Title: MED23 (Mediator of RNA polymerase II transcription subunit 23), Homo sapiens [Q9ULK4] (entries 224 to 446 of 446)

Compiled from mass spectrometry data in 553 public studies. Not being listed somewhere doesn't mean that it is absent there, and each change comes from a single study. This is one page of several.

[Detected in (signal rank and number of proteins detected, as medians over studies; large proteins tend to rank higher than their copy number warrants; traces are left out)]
- glioblastoma cells: #3700 of 7200 (3 studies, 2400 to 3800)
- KG-1 cells: #3400 of 6000 (1 study)
- LS174T cells: #3300 of 6000 (1 study)
- CD8+ CAR-T cells: #3500 of 6400 (1 study)
- IMR-90 cells: #3800 of 7500 (1 study)
- trophectoderm-like cells: #4100 of 8600 (1 study)
- kidney organoids: #2800 of 4200 (1 study)
- osteoblasts: #3700 of 7100 (1 study)
- mobilized peripheral blood CD34+ cells: #4000 of 8300 (1 study)
- HUVEC: #4000 of 8500 (3 studies, 3300 to 4800)
- ME-1 cells: #3300 of 5800 (1 study)
- SW480 cells: #3700 of 6900 (7 studies, 2600 to 4900)
- Caco-2 cells: #3200 of 5200 (3 studies, 1200 to 3500)
- PL-21 cells: #3300 of 5700 (1 study)
- THP-1 macrophages: #3200 of 5100 (2 studies, 2000 to 4300)
- memory T cells: #3300 of 5500 (1 study)
- induced neurons: #3900 of 7600 (3 studies, 2900 to 4400)
- naive T cells: #3300 of 5400 (1 study)
- brain microvascular endothelial cells: #3500 of 6300 (2 studies, 3300 to 3700)
- A549 cells: #3800 of 7400 (14 studies, middle half 3100 to 4200)
- colorectal cancer organoids: #3500 of 6300 (2 studies, 3300 to 3700)
- HEL92.1.7 cells: #3400 of 5800 (1 study)
- LX-2 cells: #3800 of 7300 (2 studies, 3400 to 4300)
- EGI-1 cells: #3400 of 5800 (1 study)
- IGROV1 cells: #3200 of 5200 (1 study)
- mammary xenograft tumor (Homo sapiens with Mus musculus): #4100 of 8100 (1 study)
- iPSC-derived macrophages: #3800 of 7200 (2 studies, 3500 to 4200)
- SW620 cells: #3700 of 6800 (3 studies, 3400 to 4000)
- pluripotent stem cells: #3400 of 5600 (1 study)
- iPSC-derived astrocytes (Homo sapiens with JC polyomavirus): #4000 of 7600 (1 study)
- SIG-M5 cells: #3500 of 5800 (1 study)
- Huh7 cells (Homo sapiens with SARS coronavirus): #3700 of 6500 (1 study)
- mesenchymal stem cells: #3800 of 6900 (2 studies, 3600 to 4000)
- HFFF2 cells: #3700 of 6700 (1 study)
- SK-N-BE(2) cells (Homo sapiens with Human alphaherpesvirus 3): #3400 of 5600 (1 study)
- MelJuSo cells: #3700 of 6700 (1 study)
- MOLT-4 cells: #3400 of 5600 (2 studies)
- HFF-1 cells: #3900 of 7200 (2 studies, 3300 to 4500)
- NCI-H1975 cells: #4100 of 7900 (1 study)
- THP-1 cells: #3600 of 6100 (7 studies, 1200 to 4400)
- iPSC-derived neurons: #4200 of 8200 (2 studies, 3300 to 5100)
- iPSC-derived endothelial cells: #3800 of 6700 (1 study)
- dermal microvascular endothelial cells: #3800 of 6700 (2 studies, 3100 to 4500)
- Calu-3 cells: #4000 of 7400 (2 studies, 3300 to 4600)
- SKM-1 cells: #3600 of 6000 (1 study)
- QBI-293 cells: #3900 of 7000 (1 study)
- OECM-1 cells: #3800 of 6700 (1 study)
- MCF10A cells: #3900 of 7200 (5 studies, 1600 to 4500)
- neural progenitor cells: #4000 of 7300 (3 studies, 3800 to 4900)
- articular chondrocytes: #4000 of 7200 (1 study)
- KM12SM cells: #3800 of 6700 (1 study)
- U-87 MG cells: #4200 of 7900 (2 studies, 4100 to 4200)
- iPSC-derived microglia: #3900 of 6700 (2 studies, 3800 to 3900)
- granulosa cells: #3600 of 5700 (1 study)
- induced hepatocytes: #3600 of 5900 (1 study)
- lung: #4700 of 9800 (2 studies, 3700 to 5700)
- H441 cells: #4200 of 7700 (2 studies, 4100 to 4300)
- breast tumor: #3600 of 5700 (2 studies, 3200 to 4000)
- RC-K8 cells: #4200 of 7800 (1 study)
- placenta barrier model: #4000 of 7000 (1 study)
- cancer-associated fibroblasts: #3900 of 6700 (2 studies, 3500 to 4400)
- A2780 cells: #4200 of 7600 (2 studies, 4100 to 4200)
- DU145 cells: #3800 of 6200 (2 studies, 3500 to 4100)
- jejunal enteroids: #4000 of 6700 (1 study)
- OCI-AML3 cells: #3700 of 6000 (1 study)
- OVCAR-8 cells: #3800 of 6300 (2 studies, 3800 to 3900)
- BLM cells: #4200 of 7700 (1 study)
- DKFZ-BT66 cells: #3700 of 5700 (1 study)
- SK-N-BE(2) cells: #3900 of 6600 (2 studies, 3400 to 4400)
- BE(2)-C cells: #4200 of 7400 (1 study)
- HEK293T cells (Homo sapiens with Severe acute respiratory syndrome coronavirus 2): #3500 of 5200 (1 study)
- iPSC-derived astrocytes: #3800 of 6000 (2 studies, 3100 to 4500)
- pancreas: #3900 of 6200 (1 study)
- Panc 10.05 cells: #3600 of 5500 (1 study)
- tumor pericytes: #3700 of 5600 (1 study)
- breast: #3800 of 5900 (1 study)
- BT-549 cells: #4200 of 7200 (2 studies, 4000 to 4400)
- MEG-01 cells: #4200 of 7300 (2 studies, 3800 to 4600)
- astrocytes: #3700 of 5600 (1 study)
- 1BR3-hTERT cells: #4300 of 7400 (1 study)
- LM3 cells: #3600 of 5300 (1 study)
- neurons: #3800 of 5800 (1 study)
- A549-hACE2 cells: #4100 of 6700 (1 study)
- WM239A cells: #4200 of 7200 (1 study)
- liver sinusoidal endothelial cells: #4100 of 6800 (1 study)
- MFM223 and MDA-MB-231 cells: #4200 of 6900 (1 study)
- skin: #3600 of 5200 (1 study)
- lung tumor: #4100 of 6600 (2 studies, 3800 to 4400)
- KM12C cells: #4100 of 6800 (1 study)
- double-positive cells: #3800 of 5800 (1 study)
- NCI-H2030 cells: #4500 of 7900 (1 study)
- A549-hACE2 cells (Homo sapiens with Severe acute respiratory syndrome coronavirus 2): #4200 of 6700 (1 study)
- testis: #3900 of 5700 (1 study)
- astrocytes (Homo sapiens with Human immunodeficiency virus 1 with Severe acute respiratory syndrome coronavirus 2): #3800 of 5600 (1 study)
- colon cancer cells: #4000 of 6100 (1 study)
- HUVEC-CS cells: #3900 of 5900 (1 study)
- THP-1 macrophages (Homo sapiens with Vaccinia virus): #4300 of 7200 (1 study)
- adrenal gland: #4300 of 6900 (2 studies, 4200 to 4300)
- H460 cells: #4200 of 6500 (1 study)
- MAST109 cells: #4800 of 8700 (1 study)
- PANC-1 cells: #4400 of 7200 (4 studies, 3900 to 5400)
- valve interstitial cells: #4500 of 7600 (1 study)
- enteroids: #4100 of 6300 (1 study)
- brain endothelial cells: #4800 of 8500 (1 study)
- astrocytes (Homo sapiens with Severe acute respiratory syndrome coronavirus 2): #3900 of 5600 (1 study)
- Ishikawa cells: #4300 of 6800 (1 study)
- Mast97 cells: #4900 of 8700 (1 study)
- BJ-5ta cells: #4200 of 6400 (1 study)
- dermal fibroblasts: #4500 of 7100 (2 studies, 3800 to 5100)
- LPS141 cells: #4300 of 6600 (1 study)
- liver: #4300 of 6600 (2 studies, 3500 to 5100)
- kidney endothelial cells: #4900 of 8500 (1 study)
- LNCaP AI cells: #4400 of 6700 (1 study)
- liver endothelial cells: #4900 of 8400 (1 study)
- prostate cancer organoids: #4500 of 7100 (1 study)
- AsPC-1 cells: #4400 of 6700 (1 study)
- cardiac endothelial cells: #4900 of 8400 (1 study)
- KCNR cells: #5000 of 8700 (1 study)
- lung endothelial cells: #5000 of 8500 (1 study)
- aortic endothelial cells: #5000 of 8600 (1 study)
- blood outgrowth endothelial cells: #4900 of 8300 (1 study)
- SK-MEL-147 cells: #4800 of 8000 (1 study)
- skin organoid epidermis: #4600 of 7100 (1 study)
- iPSC-derived retinal pigment epithelium: #4700 of 7600 (1 study)
- mesangial cells: #4500 of 6800 (1 study)
- SK-MEL-2 cells: #4500 of 6600 (1 study)
- colorectal tumor: #5100 of 8000 (2 studies, 3700 to 6500)
- pancreatic neuroendocrine neoplasm: #4800 of 7000 (1 study)
- liver metastasis: #4800 of 7000 (1 study)
- iPSC-derived dopaminergic neurons: #5400 of 8800 (1 study)
- MCF7 and T47D cells: #5200 of 7400 (1 study)
- endothelial colony forming cells: #5500 of 8300 (1 study)

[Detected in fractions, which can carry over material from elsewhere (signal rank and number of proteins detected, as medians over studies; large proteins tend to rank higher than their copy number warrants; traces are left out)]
- RT4 cells, amyloid fraction: #230 of 1300 (1 study)
- HT-1197 cells, amyloid fraction: #360 of 1500 (1 study)
- Jurkat cells, extracellular vesicles: #730 of 3600 (1 study)
- HEK293F cells, nucleus: #920 of 5100 (1 study)
- HEK293 cells, chromatin: #970 of 4500 (1 study)
- Huh7 cells, nucleus: #1000 of 4200 (1 study)
- SHEP21N cells, membranes: #920 of 3200 (1 study)
- HCT116 cells, nucleus: #1200 of 4700 (1 study)
- fibroblasts, nucleus: #1500 of 6600 (1 study)
- fibroblasts, nucleus (Homo sapiens with Murine respirovirus): #1500 of 6600 (1 study)
- RPE1 cells, chromatin: #1400 of 4600 (1 study)

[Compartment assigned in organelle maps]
- nucleus: U2OS cells, NCI-H1975 cells, NCI-H2009 cells, NCI-H727 cells, Flp-In 293 cells, liver, HEK293 cells, SGBS adipocytes, SGBS preadipocytes, iNeurons, CFBE41o- cells
- high-density nucleosol, including ribosome: HCC827 cells, MCF7 cells, U251 cells

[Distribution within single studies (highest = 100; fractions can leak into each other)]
- Kupffer cells 100, liver sinusoidal endothelial cells 45, hepatic stellate cells 33, hepatocytes 7
- Jurkat cells 100, MCF7 cells 85, NCI-H1975 cells 79, SK-MEL-2 cells 75, down to K562 cells 41
- MIA PaCa-2 cells 100, Panc 10.05 cells 50, PANC-1 cells 39, AsPC-1 cells 38, down to SW1990 cells 23
- GIN8 cells 100, GIN28 cells 99, GIN31 cells 86, astrocytes 43

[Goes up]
- heat shock vs control [crude chromatin fraction of human HEK293 cells]: 1.6× (n=3)
- AAV5 triple transfection (72 h) vs mock transfection [human FreeStyle 293-F (HEK293) suspension cells]: 3.1× (n=3)
- HCMV infection (72 h) vs mock, in wild-type cells [human HFF-1 foreskin fibroblasts]: 2.3× (n=4)
- HCMV infection (72 h) vs mock, in ZAP knockout cells [human HFF-1 foreskin fibroblasts]: 2.3× (n=4)
- day 4 vs day 0 of neuronal differentiation [H9 human embryonic stem cells differentiating into induced neurons by NGN2 induction]: 1.6× (n=2)
- day 6 vs day 0 of neuronal differentiation [H9 human embryonic stem cells differentiating into induced neurons by NGN2 induction]: 1.6× (n=2)
- day 12 vs day 0 of neuronal differentiation [H9 human embryonic stem cells differentiating into induced neurons by NGN2 induction]: 1.3× (n=2)
- iPSC 201B7 vs parental dermal fibroblasts [human induced pluripotent stem cells 201B7 vs human dermal fibroblasts HDF1388 in culture]: 2.3× (n=3)
- day 3 of neuronal differentiation vs undifferentiated iPSCs [human KOLF2.1J iPSCs differentiated into neurons in culture]: 1.7× (n=5)
- HSV-1 (MOI 1, 5 days) vs mock infection [human iPSC-derived (KOLF2.1J) neurons differentiated for 21 days]: 1.7× (n=3)
- hepatocellular carcinoma tumor vs adjacent non-tumor tissue [liver tissue from patients with hepatocellular carcinoma]: 2.6× (n=124)
- MALAT1 knockdown vs negative control [human LM3 hepatocellular carcinoma cells]: 2× (n=3)
- large cell neuroendocrine carcinoma vs adenocarcinoma [early-stage non-small cell lung cancer tumours]: 1.3× (n=10)

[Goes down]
- RS-35d (20 µM, 24 h) vs DMSO vehicle [human BxPC-3 pancreatic ductal adenocarcinoma cells]: 11× (n=3)
- 1% O2 vs 20% O2 for 7 days [primary human coronary artery endothelial cells cultured for 7 days]: quantified only in 20% O2 (n=5)
- 50 µM mitragynine (24 h) vs DMSO vehicle [human HT-29 colorectal adenocarcinoma cells]: 1.8× (n=5)
- DMAG-17 (3 days) vs untreated [proliferative early-passage human IMR90 lung fibroblasts]: 1.5× (n=3)
- day 21 of neuronal differentiation vs undifferentiated iPSCs [human KOLF2.1J iPSCs differentiated into neurons in culture]: 1.9× (n=5)
- day 28 of neuronal differentiation vs undifferentiated iPSCs [human KOLF2.1J iPSCs differentiated into neurons in culture]: 2× (n=5)
- day 17 of differentiation vs day 0 iPSCs [human Ff-I01 iPSCs differentiated into hepatocyte-like cells in 2D culture]: 1.6× (n=2)
- day 21 of differentiation vs day 0 iPSCs [human Ff-I01 iPSCs differentiated into hepatocyte-like cells in 2D culture]: 1.8× (n=3)
- 10 nM R1881 vs ethanol vehicle [human LNCaP cells grown in charcoal-stripped serum medium]: 1.7× (n=3)
- palbociclib (7 days) vs DMSO, serum-free medium for the last 24 h [human MDA-MB-231 breast cancer cells]: 1.3× (n=3)
- wheldone (1 µM, 24 h) vs DMSO [human OV231 ovarian cancer cells]: 1.5× (n=3)
- diclofenac (6 h) vs untreated [primary human hepatocytes in culture]: 3.6× (n=3)
- day 18 vs day 0 of neuronal induction, 2D culture [human ReNcell neural stem cells differentiated into neurons]: 1.5× (n=2)
- palbociclib 6 days vs 2 days [human RPE1 cells arrested in G1 with palbociclib]: 1.4× (n=3)
- palbociclib alone (enlarged) vs palbociclib plus Torin1 for 6 days [human RPE1 cells arrested in G1 with palbociclib]: 1.3× (n=3)
- H2O2 (60 min) vs untreated [chromatin fraction of human U2OS cells]: 1.6× (n=4)
- EL133 vs DMSO [human U2OS cells]: 1.6× (n=4)

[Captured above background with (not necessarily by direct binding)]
- N-terminal miniTurbo-SOX10 pull-down vs NLS-miniTurbo control [streptavidin pull-downs of biotinylated proteins from human A375 melanoma cells expressing miniTurbo-tagged SOX10 vs streptavidin pull-downs of biotinylated proteins from human A375 melanoma cells expressing nuclear-localized miniTurbo]: 14× (n=3)
- BRD9-TurboID vs mCherry-TurboID control [streptavidin pull-downs of biotinylated proteins from human A549 cells expressing BRD9-TurboID vs streptavidin pull-downs of biotinylated proteins from human A549 cells expressing mCherry-TurboID]: 5.7× (n=3)
- GFP-RPB1 pull-down vs blocked beads, UV-irradiated wild-type cells [GFP-Trap pull-downs from human cells expressing GFP-RPB1]: 11× (n=4)
- IL-12alpha co-IP vs empty vector, both UV-irradiated [co-immunoprecipitates from transfected human cells]: 2.6× (n=3)
- IL-23alpha co-IP vs empty vector, both UV-irradiated [co-immunoprecipitates from transfected human cells]: 2.8× (n=3)
- N-terminally tagged ATG13 proximity labeling vs HA-miniTURBO-GFP [miniTURBO proximity-labeling pull-downs from human cells stably expressing HA-miniTURBO constructs]: 2.2× (n=3)
- C-terminally tagged ATG13 proximity labeling vs HA-miniTURBO-GFP [miniTURBO proximity-labeling pull-downs from human cells stably expressing HA-miniTURBO constructs]: 2.2× (n=3)
- PLK1-3HA pull-down vs control pull-down [anti-HA pull-downs from human cultured cells arrested in mitosis with nocodazole and treated with BI-2536]: 5.6× (n=6)
- PIH1D1 BioID vs EGFP BioID, with FBS [streptavidin pull-downs of BioID-labelled proteins from human Flp-In T-REx 293 cells]: quantified only in PIH1D1 FBS (n=3)
- RPAP3 BioID vs EGFP BioID, with FBS [streptavidin pull-downs of BioID-labelled proteins from human Flp-In T-REx 293 cells]: quantified only in RPAP3 FBS (n=3)
- UXT BioID vs EGFP BioID, with FBS [streptavidin pull-downs of BioID-labelled proteins from human Flp-In T-REx 293 cells]: quantified only in UXT FBS (n=3)
- anti-FLAG (FLAG-TCF7L1) pull-down vs IgG control [chromatin immunoprecipitates from doxycycline-induced human H9-TCF7L1 embryonic stem cells]: quantified only in FLAG-TCF7L1 (n=3)
- TurboID-PARP7 pull-down vs parental cells without TurboID [streptavidin pull-downs of biotinylated proteins from human HAP1 cells]: 10× (n=3)
- ZC3H4-TurboID pull-down vs wild-type control pull-down [streptavidin pull-downs from human HCT116 cells]: 8.5× (n=5)
- GFP-MGF360-21R pull-down vs GFP alone [anti-GFP pull-downs from human HEK293 cells infected with ASFV]: quantified only in MGF360-21R (n=3)
- BirA*-CoREST1 pull-down vs BirA*-NLS [streptavidin pull-downs from human HEK293T cells transiently expressing BirA* fusion proteins]: 2.3× (n=3)
- miniTurbo-CSNK1G1 (30 min biotin) vs miniTurbo-V5 alone (60 min biotin) [streptavidin pull-downs from human HEK293T cells]: 2.3× (n=3)
- FAM134B BiCAP pull-down vs control vector pull-down [anti-GFP BiCAP pull-downs from human HEK293T cells co-expressing V1 and V2 constructs]: 3.1× (n=3)
- FAM134B BiCAP pull-down vs control vector pull-down, both with Torin 1 [anti-GFP BiCAP pull-downs from human HEK293T cells co-expressing V1 and V2 constructs]: 5.7× (n=3)
- late endosome/lysosome APEX2 (LAMTOR1) vs cytosolic APEX2 (NES) [streptavidin pull-downs of APEX2-biotinylated proteins from human HEK293T cells]: 3.9× (n=3)
- NRF2 E79Q miniTurbo pull-down vs NLS-miniTurbo control [streptavidin pull-downs of biotinylated proteins from human HEK293T cells expressing miniTurbo fusions]: 12× (n=3)
- ZNF746 miniTurbo pull-down (DMSO) vs NLS-miniTurbo control [streptavidin pull-downs of biotinylated proteins from human HEK293T cells expressing miniTurbo fusions]: 11× (n=3)
- MYB ChIP vs IgG ChIP, both DMSO-treated [ChIP pull-downs of crosslinked chromatin from human Jurkat cells]: 8.5× (n=4)
- MYB ChIP vs IgG ChIP, both dTAG-treated [ChIP pull-downs of crosslinked chromatin from human Jurkat cells]: 7.3× (n=4)
- Flag-UBL3 pull-down vs Flag empty vector [anti-FLAG pull-downs from human MDA-MB-231 cells]: quantified only in Flag-UBL3 (n=3)
- Flag-UBL3 pull-down vs Flag-UBL3 C113/114A mutant pull-down [anti-FLAG pull-downs from human MDA-MB-231 cells]: quantified only in Flag-UBL3 (n=3)
- IFNAR2-TurboID vs Lyn11-GFP-TurboID, no IFN-α2 [streptavidin pull-downs of biotinylated proteins from human MRC-5/hTERT lung fibroblasts expressing TurboID fusions]: quantified only in IFNAR2 0 min (n=3)
- IFNAR2-TurboID vs Lyn11-GFP-TurboID, both with IFN-α2 for 20 min [streptavidin pull-downs of biotinylated proteins from human MRC-5/hTERT lung fibroblasts expressing TurboID fusions]: quantified only in IFNAR2 20 min (n=3)
- TYK2-TurboID vs TurboID-GFP-NES, no IFN-α2 [streptavidin pull-downs of biotinylated proteins from human MRC-5/hTERT lung fibroblasts expressing TurboID fusions]: quantified only in TYK2 0 min (n=3)
- EZH2 ProtA-TurboID vs IgG control, after DMSO [human NCI-H69 small cell lung cancer cells]: 2.6× (n=3)
- TurboID-TRIM52 pull-down vs TurboID-EGFP pull-down, both untreated [streptavidin pull-downs of biotinylated proteins from human RKO cells expressing TurboID-TRIM52 vs streptavidin pull-downs of biotinylated proteins from human RKO cells expressing TurboID-EGFP]: 4.6× (n=3)
- TurboID-CSN5 with biotin vs without biotin [streptavidin pull-downs from human RPMI8226 cells expressing TurboID-CSN5]: 2.2× (n=3)
- anti-CDK8 pull-down vs control IgG [immunoprecipitates from human TEX cells]: quantified only in CDK8 DMSO (n=3)
- HA-RPB3 pull-down vs untagged control pull-down [anti-HA pull-downs of the chromatin fraction from human U2OS SPT6-AID cells]: quantified only in HA-RPB3 control (n=3)
- YFP-PML pull-down vs wild-type control pull-down, both treated with 1 uM arsenic for 2 h [anti-GFP nanobody pull-downs from nuclear extracts of human U2OS cells]: 3.1× (n=4)
- AR pull-down vs normal rabbit serum control pull-down, both with DHT for 2 h [RIME chromatin pull-downs from human VCaP cells]: quantified only in AR DMSO DHT (n=3)

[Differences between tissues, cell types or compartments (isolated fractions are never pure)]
- extracellular vesicles vs neat plasma [Homo sapiens blood plasma]: 2.6× lower (n=2, technical repeats)
- nucleus vs cytosol, resting cells [Homo sapiens CD4+ T cells]: 3.2× higher (n=3)
- supermeres vs extracellular vesicle pellet, 2D culture [conditioned medium of human DiFi colorectal cancer cells]: quantified only in EV pellet 2D (n=3)
- fibroblasts vs iPSCs [Homo sapiens]: 1.3× lower (n=3)
- nuclear vs cytoplasmic fraction, mock-infected [Homo sapiens foreskin fibroblasts]: 23× higher (n=3)
- nuclear fraction vs cytoplasmic fraction [Homo sapiens HEK293F cells]: 14× higher (n=4)
- HT-29 cells vs iPSCs [Homo sapiens]: 1.4× lower (n=3)
- HUVECs vs iPSCs [Homo sapiens]: 2× lower (n=3)